## Os11g0497000 (Ubiquitin-like 1-activating enzyme E1A), Oryza sativa

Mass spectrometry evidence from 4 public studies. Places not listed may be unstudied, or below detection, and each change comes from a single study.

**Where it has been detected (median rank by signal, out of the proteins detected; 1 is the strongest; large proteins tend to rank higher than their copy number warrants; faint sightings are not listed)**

cultured cells: no. 740 of 1900 (1 study)
leaf: no. 1800 of 7700 (2 studies, 1700 to 1900)
seedling: no. 1400 of 4200 (1 study)
seed: no. 2700 of 6000 (1 study)

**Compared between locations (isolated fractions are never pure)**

Oryza sativa | seed vs leaf | 1.7× lower (n=3)